NOP58 NOP58 ribonucleoprotein, Cavia porcellus

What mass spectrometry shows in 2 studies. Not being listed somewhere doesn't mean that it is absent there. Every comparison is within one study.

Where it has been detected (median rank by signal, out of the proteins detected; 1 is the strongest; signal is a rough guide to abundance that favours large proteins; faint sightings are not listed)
* retina; no. 410 of 6600 (1 study)
* choroid; no. 570 of 6700 (1 study)
* sclera; no. 900 of 6100 (1 study)

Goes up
* left ventricle free wall of guinea pig hearts; aortic constriction plus isoproterenol heart failure vs sham control: 1.6× (n=4)